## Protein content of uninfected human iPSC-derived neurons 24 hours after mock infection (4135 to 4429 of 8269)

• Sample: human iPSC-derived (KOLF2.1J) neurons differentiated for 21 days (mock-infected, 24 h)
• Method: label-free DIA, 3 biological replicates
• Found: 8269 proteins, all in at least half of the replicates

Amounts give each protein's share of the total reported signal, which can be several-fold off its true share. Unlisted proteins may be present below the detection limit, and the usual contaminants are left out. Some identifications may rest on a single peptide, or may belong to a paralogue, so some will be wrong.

• Endoplasmic reticulum-Golgi intermediate compartment protein 2 (ERGIC2) [Q96RQ1]  15 ppm
• Ral guanine nucleotide dissociation stimulator-like 2 (RGL2) [O15211]  15 ppm
• A-type potassium channel modulatory protein DPP6 (DPP6) [P42658]  15 ppm
• DNA mismatch repair protein Msh3 (MSH3) [P20585]  15 ppm
• Signal transducer and activator of transcription 5B (STAT5B) [P51692]  15 ppm
• Deoxyribose-phosphate aldolase (DERA) [Q9Y315]  15 ppm
• Excitatory amino acid transporter 3 (SLC1A1) [P43005]  15 ppm
• Syntaxin-binding protein 3 (STXBP3) [O00186]  15 ppm
• Ras-related protein Rab-15 (RAB15) [P59190]  15 ppm
• Gamma-tubulin complex component 2 (TUBGCP2) [Q9BSJ2]  15 ppm
• E3 ubiquitin-protein ligase RNF114 (RNF114) [Q9Y508]  15 ppm
• Neurogenin-2 (NEUROG2) [Q9H2A3]  15 ppm
• Glutamate receptor 3 (GRIA3) [P42263]  15 ppm
• Alpha-endosulfine (ENSA) [O43768]  15 ppm
• Septin-4 (SEPTIN4) [O43236]  15 ppm
• Mitogen-activated protein kinase kinase kinase 7 (MAP3K7) [O43318]  15 ppm
• Ras-specific guanine nucleotide-releasing factor RalGPS2 (RALGPS2) [Q86X27]  15 ppm
• Protein numb homolog (NUMB) [P49757]  15 ppm
• CDP-diacylglycerol--glycerol-3-phosphate 3-phosphatidyltransferase, mitochondrial (PGS1) [Q32NB8]  15 ppm
• Hepatocyte growth factor receptor (MET) [P08581]  15 ppm
• Anoctamin-8 (ANO8) [Q9HCE9]  15 ppm
• Kelch repeat and BTB domain-containing protein 2 (KBTBD2) [Q8IY47]  15 ppm
• Phospholipase DDHD1 (DDHD1) [Q8NEL9]  15 ppm
• Ubiquitin carboxyl-terminal hydrolase 48 (USP48) [Q86UV5]  15 ppm
• Nucleus accumbens-associated protein 1 (NACC1) [Q96RE7]  15 ppm
• Serine/threonine-protein kinase MRCK alpha (CDC42BPA) [Q5VT25]  15 ppm
• Diphosphoinositol polyphosphate phosphohydrolase 3-alpha (NUDT10) [Q8NFP7]  15 ppm
• Alpha-(1,6)-fucosyltransferase (FUT8) [Q9BYC5]  15 ppm
• Neuronal acetylcholine receptor subunit alpha-4 (CHRNA4) [P43681]  15 ppm
• Ribonucleases P/MRP protein subunit POP1 (POP1) [Q99575]  15 ppm
• Rab9 effector protein with kelch motifs (RABEPK) [Q7Z6M1]  15 ppm
• E3 ubiquitin-protein ligase HERC2 (HERC2) [O95714]  15 ppm
• Ephrin type-A receptor 4 (EPHA4) [P54764]  15 ppm
• Large subunit GTPase 1 homolog (LSG1) [Q9H089]  15 ppm
• Iron-sulfur cluster assembly factor IBA57, mitochondrial (IBA57) [Q5T440]  15 ppm
• Calcium uptake protein 3, mitochondrial (MICU3) [Q86XE3]  15 ppm
• Transmembrane protein 9B (TMEM9B/TMEM9) [Q9NQ34]  15 ppm
• Ubiquitin carboxyl-terminal hydrolase 35 (USP35) [Q9P2H5]  15 ppm
• Dapper homolog 3 (DACT3) [Q96B18]  15 ppm
• Probable ATP-dependent RNA helicase DDX47 (DDX47) [Q9H0S4]  15 ppm
• BTB/POZ domain-containing protein KCTD7 (KCTD7) [Q96MP8]  15 ppm
• Rho GTPase-activating protein 33 (ARHGAP33) [O14559]  15 ppm
• Solute carrier family 12 member 9 (SLC12A9) [Q9BXP2]  15 ppm
• E3 ubiquitin-protein ligase XIAP (XIAP) [P98170]  15 ppm
• Pantothenate kinase 3 (PANK3/PANK2) [Q9H999]  15 ppm
• Beta-2-syntrophin (SNTB2) [Q13425]  15 ppm
• Neuronal acetylcholine receptor subunit beta-2 (CHRNB2) [P17787]  15 ppm
• Regulator of G-protein signaling 7 (RGS7) [P49802]  15 ppm
• Atrial natriuretic peptide receptor 2 (NPR2) [P20594]  15 ppm
• Ankyrin repeat and IBR domain-containing protein 1 (ANKIB1) [Q9P2G1]  15 ppm
• E3 ubiquitin-protein ligase ZNF598 (ZNF598) [Q86UK7]  15 ppm
• Phosphatase and actin regulator 1 (PHACTR1) [Q9C0D0]  15 ppm
• Activating signal cointegrator 1 (TRIP4) [Q15650]  15 ppm
• Tetraspanin-14 (TSPAN14) [Q8NG11]  15 ppm
• Neurofilament heavy polypeptide (NEFH) [P12036]  15 ppm
• Phosphatidylinositol-3,5-bisphosphate 3-phosphatase MTMR3 (MTMR3) [Q13615]  15 ppm
• SH2 domain-containing protein 3C (SH2D3C) [Q8N5H7]  15 ppm
• Secretogranin-3 (SCG3) [Q8WXD2]  15 ppm
• Hypoxia-inducible factor 1-alpha inhibitor (HIF1AN) [Q9NWT6]  15 ppm
• Deoxycytidine kinase (DCK) [P27707]  15 ppm
• Tectonin beta-propeller repeat-containing protein 2 (TECPR2) [O15040]  15 ppm
• Copine-7 (CPNE7) [Q9UBL6]  15 ppm
• Mitochondrial basic amino acids transporter (SLC25A29) [Q8N8R3]  15 ppm
• LIM domain-binding protein 3 (LDB3) [O75112]  15 ppm
• Glycosaminoglycan xylosylkinase (FAM20B) [O75063]  15 ppm
• Serine/threonine-protein kinase TBK1 (TBK1) [Q9UHD2]  15 ppm
• H/ACA ribonucleoprotein complex subunit 3 (NOP10) [Q9NPE3]  15 ppm
• Solute carrier family 41 member 3 (SLC41A3) [Q96GZ6]  15 ppm
• Translation initiation factor eIF2 assembly protein (CDC123) [O75794]  15 ppm
• Polyphosphoinositide phosphatase (FIG4) [Q92562]  15 ppm
• Tripartite motif-containing protein 67 (TRIM67/TRIM9) [Q6ZTA4]  15 ppm
• Polypeptide N-acetylgalactosaminyltransferase 13 (GALNT13/GALNT1) [Q8IUC8]  15 ppm
• Receptor-type tyrosine-protein phosphatase T (PTPRT) [O14522]  15 ppm
• Trophoblast glycoprotein-like (TPBGL) [P0DKB5]  15 ppm
• Probable E3 ubiquitin-protein ligase IRF2BPL (IRF2BPL) [Q9H1B7]  15 ppm
• TLE family member 5 (TLE5) [Q08117]  15 ppm
• Deoxyribonuclease TATDN1 (TATDN1) [Q6P1N9]  15 ppm
• Conserved oligomeric Golgi complex subunit 3 (COG3) [Q96JB2]  15 ppm
• Janus kinase and microtubule-interacting protein 2 (JAKMIP2) [Q96AA8]  15 ppm
• Malonate--CoA ligase ACSF3, mitochondrial (ACSF3) [Q4G176]  15 ppm
• Rho GTPase-activating protein 5 (ARHGAP5) [Q13017]  15 ppm
• CCR4-NOT transcription complex subunit 11 (CNOT11) [Q9UKZ1]  15 ppm
• Sorting nexin-11 (SNX11) [Q9Y5W9]  15 ppm
• WD repeat, SAM and U-box domain-containing protein 1 (WDSUB1) [Q8N9V3]  15 ppm
• Clusterin (CLU) [P10909]  15 ppm
• Protein bicaudal D homolog 1 (BICD1/BICD2) [Q96G01]  15 ppm
• Glutathione S-transferase kappa 1 (GSTK1) [Q9Y2Q3]  15 ppm
• Synaptojanin-2-binding protein (SYNJ2BP) [P57105]  15 ppm
• Bis(5'-adenosyl)-triphosphatase (FHIT) [P49789]  15 ppm
• GRB2-associated and regulator of MAPK protein 2 (GAREM2) [Q75VX8]  15 ppm
• Oxysterol-binding protein-related protein 10 (OSBPL10) [Q9BXB5]  15 ppm
• bMERB domain-containing protein 1 (BMERB1) [Q96MC5]  15 ppm
• Nebulin (NEB/NEBL) [P20929]  14 ppm
• Pleckstrin homology domain-containing family J member 1 (PLEKHJ1) [Q9NW61]  14 ppm
• TGF-beta receptor type-1 (TGFBR1) [P36897]  14 ppm
• Succinate dehydrogenase [ubiquinone] cytochrome b small subunit, mitochondrial (SDHD) [O14521]  14 ppm
• DnaJ homolog subfamily C member 5 (DNAJC5) [Q9H3Z4]  14 ppm
• Dolichyl-diphosphooligosaccharide--protein glycosyltransferase subunit KCP2 (KRTCAP2) [Q8N6L1]  14 ppm
• WD repeat-containing protein 91 (WDR91) [A4D1P6]  14 ppm
• Attractin (ATRN) [O75882]  14 ppm
• Procollagen-lysine,2-oxoglutarate 5-dioxygenase 1 (PLOD1) [Q02809]  14 ppm
• Large ribosomal subunit protein mL49 (MRPL49) [Q13405]  14 ppm
• Guanine nucleotide exchange factor DBS (MCF2L) [O15068]  14 ppm
• E3 ubiquitin-protein ligase Itchy homolog (ITCH) [Q96J02]  14 ppm
• Nuclear receptor coactivator 7 (NCOA7) [Q8NI08]  14 ppm
• NADH dehydrogenase [ubiquinone] 1 beta subcomplex subunit 11, mitochondrial (NDUFB11) [Q9NX14]  14 ppm
• Dual E2 ubiquitin-conjugating enzyme/E3 ubiquitin-protein ligase BIRC6 (BIRC6) [Q9NR09]  14 ppm
• Neuronal vesicle trafficking-associated protein 1 (NSG1) [P42857]  14 ppm
• F-box/LRR-repeat protein 19 (FBXL19) [Q6PCT2]  14 ppm
• Pre-B-cell leukemia transcription factor 2 (PBX2/PBX3/PBX1) [P40425]  14 ppm
• Prickle-like protein 2 (PRICKLE2) [Q7Z3G6]  14 ppm
• G/T mismatch-specific thymine DNA glycosylase (TDG) [Q13569]  14 ppm
• Protein zyg-11 homolog B (ZYG11B) [Q9C0D3]  14 ppm
• Transmembrane protein 94 (TMEM94) [Q12767]  14 ppm
• Leucine-rich repeat and fibronectin type-III domain-containing protein 3 (LRFN3) [Q9BTN0]  14 ppm
• Carbonic anhydrase-related protein 11 (CA11) [O75493]  14 ppm
• ATPase WRNIP1 (WRNIP1) [Q96S55]  14 ppm
• Ribosome biogenesis protein BMS1 homolog (BMS1) [Q14692]  14 ppm
• BMP/retinoic acid-inducible neural-specific protein 3 (BRINP3) [Q76B58]  14 ppm
• Bis(monoacylglycero)phosphate synthase CLN5 (CLN5) [O75503]  14 ppm
• Nucleoplasmin-3 (NPM3) [O75607]  14 ppm
• tRNA (guanine(26)-N(2))-dimethyltransferase (TRMT1) [Q9NXH9]  14 ppm
• Phosphorylase b kinase regulatory subunit beta (PHKB) [Q93100]  14 ppm
• NPC intracellular cholesterol transporter 1 (NPC1) [O15118]  14 ppm
• Frizzled-2 (FZD2/FZD7) [Q14332]  14 ppm
• Transcriptional repressor CTCF (CTCF) [P49711]  14 ppm
• Autophagy-related protein 13 (ATG13) [O75143]  14 ppm
• Vacuolar fusion protein MON1 homolog B (MON1B) [Q7L1V2]  14 ppm
• Receptor-binding cancer antigen expressed on SiSo cells (EBAG9) [O00559]  14 ppm
• Conserved oligomeric Golgi complex subunit 5 (COG5) [Q9UP83]  14 ppm
• Sodium channel protein type 9 subunit alpha (SCN9A) [Q15858]  14 ppm
• Sorting nexin-29 (SNX29) [Q8TEQ0]  14 ppm
• Uncharacterized protein C1orf198 (C1orf198) [Q9H425]  14 ppm
• Multidrug resistance-associated protein 1 (ABCC1) [P33527]  14 ppm
• Transmembrane protein 121B (TMEM121B) [Q9BXQ6]  14 ppm
• Serine/threonine-protein phosphatase CPPED1 (CPPED1) [Q9BRF8]  14 ppm
• F-BAR and double SH3 domains protein 1 (FCHSD1) [Q86WN1]  14 ppm
• Dual specificity tyrosine-phosphorylation-regulated kinase 1B (DYRK1B) [Q9Y463]  14 ppm
• E3 ubiquitin-protein ligase UBR3 (UBR3) [Q6ZT12]  14 ppm
• Rab-like protein 3 (RABL3) [Q5HYI8]  14 ppm
• Golgi-associated plant pathogenesis-related protein 1 (GLIPR2) [Q9H4G4]  14 ppm
• TNF receptor-associated factor 3 (TRAF3) [Q13114]  14 ppm
• RCC1-like G exchanging factor-like protein (RCC1L) [Q96I51]  14 ppm
• RNA-binding protein PNO1 (PNO1) [Q9NRX1]  14 ppm
• Phenylalanine--tRNA ligase, mitochondrial (FARS2) [O95363]  14 ppm
• (3R)-3-hydroxyacyl-CoA dehydrogenase (HSD17B8) [Q92506]  14 ppm
• Peptidyl-prolyl cis-trans isomerase FKBP9 (FKBP9) [O95302]  14 ppm
• Ribosome biogenesis protein BOP1 (BOP1) [Q14137]  14 ppm
• Protein FAM91A1 (FAM91A1) [Q658Y4]  14 ppm
• Protein MAK16 homolog (MAK16) [Q9BXY0]  14 ppm
• tRNA (adenine(58)-N(1))-methyltransferase non-catalytic subunit TRM6 (TRMT6) [Q9UJA5]  14 ppm
• Sodium channel protein type 1 subunit alpha (SCN1A) [P35498]  14 ppm
• Lysosomal alpha-mannosidase (MAN2B1) [O00754]  14 ppm
• DNA polymerase subunit gamma-1 (POLG) [P54098]  14 ppm
• Macoilin (MACO1) [Q8N5G2]  14 ppm
• Zinc finger CCCH domain-containing protein 11A (ZC3H11A/ZC3H11B) [O75152]  14 ppm
• Cerebral cavernous malformations 2 protein (CCM2) [Q9BSQ5]  14 ppm
• Death domain-containing protein CRADD (CRADD) [P78560]  14 ppm
• Nucleolar protein 4-like (NOL4L) [Q96MY1]  14 ppm
• FAST kinase domain-containing protein 5, mitochondrial (FASTKD5) [Q7L8L6]  14 ppm
• Death-inducer obliterator 1 (DIDO1) [Q9BTC0]  14 ppm
• GPI-N-acetylgalactosamine transferase PGAP4 (PGAP4) [Q9BRR3]  14 ppm
• [Pyruvate dehydrogenase (acetyl-transferring)] kinase isozyme 3, mitochondrial (PDK3) [Q15120]  14 ppm
• E3 ubiquitin-protein transferase MAEA (MAEA) [Q7L5Y9]  14 ppm
• Amyloid-beta A4 precursor protein-binding family A member 2 (APBA2) [Q99767]  14 ppm
• Lariat debranching enzyme (DBR1) [Q9UK59]  14 ppm
• Regulator of G-protein signaling 17 (RGS17) [Q9UGC6]  14 ppm
• Transmembrane protein 177 (TMEM177) [Q53S58]  14 ppm
• Engulfment and cell motility protein 1 (ELMO1) [Q92556]  14 ppm
• Regulating synaptic membrane exocytosis protein 4 (RIMS4) [Q9H426]  14 ppm
• General transcription and DNA repair factor IIH helicase subunit XPD (ERCC2) [P18074]  14 ppm
• Mitochondrial import inner membrane translocase subunit Tim29 (TIMM29) [Q9BSF4]  14 ppm
• Sodium/myo-inositol cotransporter (SLC5A3) [P53794]  14 ppm
• Deubiquitinase OTUD6B (OTUD6B) [Q8N6M0]  14 ppm
• Thiosulfate sulfurtransferase (TST) [Q16762]  14 ppm
• m7GpppX diphosphatase (DCPS) [Q96C86]  14 ppm
• Protein phosphatase 1 regulatory subunit 3D (PPP1R3D) [O95685]  14 ppm
• Potassium-transporting ATPase alpha chain 1 (ATP4A) [P20648]  14 ppm
• Cohesin subunit SA-2 (STAG2/STAG1) [Q8N3U4]  14 ppm
• CCR4-NOT transcription complex subunit 9 (CNOT9) [Q92600]  14 ppm
• Adenylate kinase isoenzyme 5 (AK5) [Q9Y6K8]  14 ppm
• FAST kinase domain-containing protein 2, mitochondrial (FASTKD2) [Q9NYY8]  14 ppm
• Cytochrome b5 reductase 4 (CYB5R4) [Q7L1T6]  14 ppm
• Phosphatidylglycerophosphatase and protein-tyrosine phosphatase 1 (PTPMT1) [Q8WUK0]  14 ppm
• Thialysine N-epsilon-acetyltransferase (SAT2) [Q96F10]  14 ppm
• Telomeric repeat-binding factor 2 (TERF2) [Q15554]  14 ppm
• Cytosolic iron-sulfur assembly component 2B (CIAO2B) [Q9Y3D0]  14 ppm
• Ribosomal RNA processing protein 1 homolog A (RRP1) [P56182]  14 ppm
• DNA replication licensing factor MCM6 (MCM6) [Q14566]  14 ppm
• YTH domain-containing family protein 2 (YTHDF2) [Q9Y5A9]  14 ppm
• Sterol regulatory element-binding protein cleavage-activating protein (SCAP) [Q12770]  14 ppm
• DNA-directed RNA polymerase II subunit RPB7 (POLR2G) [P62487]  14 ppm
• General transcription factor 3C polypeptide 3 (GTF3C3) [Q9Y5Q9]  14 ppm
• MAP/microtubule affinity-regulating kinase 4 (MARK4) [Q96L34]  14 ppm
• Trafficking protein particle complex subunit 13 (TRAPPC13) [A5PLN9]  14 ppm
• ATP-dependent RNA helicase DDX24 (DDX24) [Q9GZR7]  14 ppm
• DENN domain-containing protein 4B (DENND4B) [O75064]  14 ppm
• tRNA (guanine(37)-N(1))-methyltransferase (TRMT5) [Q32P41]  14 ppm
• E3 ubiquitin-protein ligase TRIM33 (TRIM33) [Q9UPN9]  14 ppm
• Calcineurin B homologous protein 1 (CHP1) [Q99653]  14 ppm
• Putative protein-lysine deacylase ABHD14B (ABHD14B) [Q96IU4]  14 ppm
• Terminal uridylyltransferase 7 (TUT7) [Q5VYS8]  14 ppm
• Ankyrin repeat domain-containing protein 13B (ANKRD13B/ANKRD13D) [Q86YJ7]  14 ppm
• Zinc finger protein 532 (ZNF532) [Q9HCE3]  14 ppm
• Mediator of RNA polymerase II transcription subunit 24 (MED24) [O75448]  14 ppm
• Dehydrogenase/reductase SDR family member 11 (DHRS11) [Q6UWP2]  14 ppm
• Conserved oligomeric Golgi complex subunit 4 (COG4) [Q9H9E3]  14 ppm
• CGG triplet repeat-binding protein 1 (CGGBP1) [Q9UFW8]  14 ppm
• Paired mesoderm homeobox protein 2A (PHOX2A/PHOX2B) [O14813]  14 ppm
• Janus kinase and microtubule-interacting protein 1 (JAKMIP1) [Q96N16]  14 ppm
• Syntaxin-16 (STX16) [O14662]  14 ppm
• Chromodomain-helicase-DNA-binding protein 7 (CHD7) [Q9P2D1]  14 ppm
• Pyrroline-5-carboxylate reductase 3 (PYCR3) [Q53H96]  14 ppm
• Voltage-gated potassium channel subunit beta-2 (KCNAB2) [Q13303]  14 ppm
• MICOS complex subunit MIC10 (MICOS10) [Q5TGZ0]  14 ppm
• Solute carrier family 22 member 23 (SLC22A23) [A1A5C7]  14 ppm
• Serine dehydratase-like (SDSL) [Q96GA7]  14 ppm
• Cullin-7 (CUL7) [Q14999]  14 ppm
• N6-Methyl-AMP deaminase (MAPDA) [Q6DHV7]  14 ppm
• RanBP2-like and GRIP domain-containing protein 3 (RGPD3/RGPD4) [A6NKT7]  14 ppm, found in 2 of 3
• Acyl-coenzyme A thioesterase THEM4 (THEM4) [Q5T1C6]  14 ppm
• RNA-binding protein 42 (RBM42) [Q9BTD8]  14 ppm
• Tryptophan--tRNA ligase, mitochondrial (WARS2) [Q9UGM6]  14 ppm
• G-patch domain and KOW motifs-containing protein (GPKOW) [Q92917]  14 ppm
• Rab-3A-interacting protein (RAB3IP) [Q96QF0]  14 ppm
• Constitutive coactivator of PPAR-gamma-like protein 1 (FAM120A) [Q9NZB2]  14 ppm
• HEAT repeat-containing protein 5B (HEATR5B) [Q9P2D3]  14 ppm
• GDP-Man:Man(3)GlcNAc(2)-PP-Dol alpha-1,2-mannosyltransferase (ALG11) [Q2TAA5]  14 ppm
• Short coiled-coil protein (SCOC) [Q9UIL1]  14 ppm, found in 2 of 3
• NFU1 iron-sulfur cluster scaffold homolog, mitochondrial (NFU1) [Q9UMS0]  14 ppm
• F-box/WD repeat-containing protein 2 (FBXW2) [Q9UKT8]  14 ppm
• Ubiquitin-like protein 5 (UBL5) [Q9BZL1]  14 ppm
• Pre-rRNA-processing protein TSR2 homolog (TSR2) [Q969E8]  14 ppm
• Ubiquitin domain-containing protein 2 (UBTD2) [Q8WUN7]  14 ppm
• Phospholysine phosphohistidine inorganic pyrophosphate phosphatase (LHPP) [Q9H008]  14 ppm
• Arf-GAP with SH3 domain, ANK repeat and PH domain-containing protein 2 (ASAP2) [O43150]  14 ppm
• Mitochondrial dynamics protein MIEF1 (MIEF1) [Q9NQG6]  14 ppm
• Ribosome biogenesis protein NSA2 homolog (NSA2) [O95478]  14 ppm
• Nucleoside diphosphate kinase homolog 7 (NME7) [Q9Y5B8]  14 ppm
• Importin-11 (IPO11) [Q9UI26]  14 ppm
• U3 small nucleolar RNA-associated protein 4 homolog (UTP4) [Q969X6]  14 ppm
• Glia-derived nexin (SERPINE2) [P07093]  14 ppm
• Stromal interaction molecule 1 (STIM1) [Q13586]  14 ppm
• Conserved oligomeric Golgi complex subunit 8 (COG8) [Q96MW5]  14 ppm
• Centriolar satellite-associated tubulin polyglutamylase complex regulator 1 (CSTPP1) [Q9H6J7]  14 ppm
• Dual specificity protein phosphatase 23 (DUSP23) [Q9BVJ7]  14 ppm
• Cholinesterase (BCHE) [P06276]  14 ppm
• Monocarboxylate transporter 8 (SLC16A2) [P36021]  14 ppm
• FK506-binding protein 15 (FKBP15) [Q5T1M5]  14 ppm
• 3-oxoacyl-[acyl-carrier-protein] synthase, mitochondrial (OXSM) [Q9NWU1]  13 ppm
• Transmembrane anterior posterior transformation protein 1 homolog (TAPT1) [Q6NXT6]  13 ppm
• Regulator of G-protein signaling 10 (RGS10) [O43665]  13 ppm
• Bifunctional polynucleotide phosphatase/kinase (PNKP) [Q96T60]  13 ppm
• Coilin (COIL) [P38432]  13 ppm
• Protein AMN1 homolog (AMN1) [Q8IY45]  13 ppm
• C-Jun-amino-terminal kinase-interacting protein 1 (MAPK8IP1) [Q9UQF2]  13 ppm
• Proton-activated chloride channel (PACC1) [Q9H813]  13 ppm
• LIM domain kinase 2 (LIMK2) [P53671]  13 ppm
• Mitochondrial import inner membrane translocase subunit Tim21 (TIMM21) [Q9BVV7]  13 ppm
• Neuron navigator 3 (NAV3) [Q8IVL0]  13 ppm
• Collagen alpha-1(XXVI) chain (COL26A1) [Q96A83]  13 ppm
• Heparan sulfate 2-O-sulfotransferase 1 (HS2ST1) [Q7LGA3]  13 ppm
• Nesprin-2 (SYNE2) [Q8WXH0]  13 ppm
• Disks large homolog 1 (DLG1) [Q12959]  13 ppm
• Sister chromatid cohesion protein PDS5 homolog A (PDS5A) [Q29RF7]  13 ppm
• Suppressor of tumorigenicity 7 protein (ST7) [Q9NRC1]  13 ppm
• Proteasome activator complex subunit 1 (PSME1) [Q06323]  13 ppm
• Transmembrane protein 120A (TMEM120A) [Q9BXJ8]  13 ppm
• Derlin-2 (DERL2) [Q9GZP9]  13 ppm
• Arginine and glutamate-rich protein 1 (ARGLU1) [Q9NWB6]  13 ppm, found in 2 of 3
• Sodium- and chloride-dependent creatine transporter 1 (SLC6A8) [P48029]  13 ppm
• CTD nuclear envelope phosphatase 1 (CTDNEP1) [O95476]  13 ppm
• Nucleolar complex protein 2 homolog (NOC2L) [Q9Y3T9]  13 ppm
• Leucine-rich repeat and WD repeat-containing protein 1 (LRWD1) [Q9UFC0]  13 ppm
• DNA-directed RNA polymerase I subunit RPA1 (POLR1A) [O95602]  13 ppm
• Bone morphogenetic protein receptor type-2 (BMPR2) [Q13873]  13 ppm
• Myotubularin-related protein 13 (SBF2) [Q86WG5]  13 ppm
• Zinc transporter 7 (SLC30A7) [Q8NEW0]  13 ppm
• Transmembrane prolyl 4-hydroxylase (P4HTM) [Q9NXG6]  13 ppm
• Lysine-specific demethylase 4B (KDM4B) [O94953]  13 ppm
• Prefoldin subunit 5 (PFDN5) [Q99471]  13 ppm
• Copine-4 (CPNE4) [Q96A23]  13 ppm
• Cyclin-dependent kinase 6 (CDK6) [Q00534]  13 ppm
• Exportin-4 (XPO4) [Q9C0E2]  13 ppm
• Transcription factor Gibbin (AHDC1) [Q5TGY3]  13 ppm
• Deoxyhypusine synthase (DHPS) [P49366]  13 ppm
• Putative ribosome-binding factor A, mitochondrial (RBFA) [Q8N0V3]  13 ppm
• Acyl-CoA-binding domain-containing protein 6 (ACBD6) [Q9BR61]  13 ppm
• Pre-mRNA-processing factor 39 (PRPF39) [Q86UA1]  13 ppm
• GRAM domain-containing protein 4 (GRAMD4) [Q6IC98]  13 ppm
• DNA-directed RNA polymerase I subunit RPA43 (POLR1F) [Q3B726]  13 ppm
• Methanethiol oxidase (SELENBP1) [Q13228]  13 ppm
• WAP, Kazal, immunoglobulin, Kunitz and NTR domain-containing protein 2 (WFIKKN2) [Q8TEU8]  13 ppm
• Threonylcarbamoyladenosine tRNA methylthiotransferase (CDKAL1) [Q5VV42]  13 ppm
• Sphingomyelin phosphodiesterase (SMPD1) [P17405]  13 ppm